== CNAG_04762, Large subunit ribosomal protein L4e, Cryptococcus neoformans [J9W0B1] ==

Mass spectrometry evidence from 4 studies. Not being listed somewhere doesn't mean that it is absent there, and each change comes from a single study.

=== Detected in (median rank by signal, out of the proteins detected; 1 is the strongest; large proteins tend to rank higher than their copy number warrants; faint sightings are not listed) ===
- cultured cells	rank 25 of 2700 (3 studies, 17 to 61)

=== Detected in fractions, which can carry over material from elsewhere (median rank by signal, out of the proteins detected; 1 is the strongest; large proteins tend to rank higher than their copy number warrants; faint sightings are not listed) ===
- cultured cells, cytoplasm	rank 53 of 820 (1 study)

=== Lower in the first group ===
- DMEM at 37°C and 5% CO2 vs YPD at 30°C, wild type — Cryptococcus neoformans KN99 cells — 1.6x (n=4)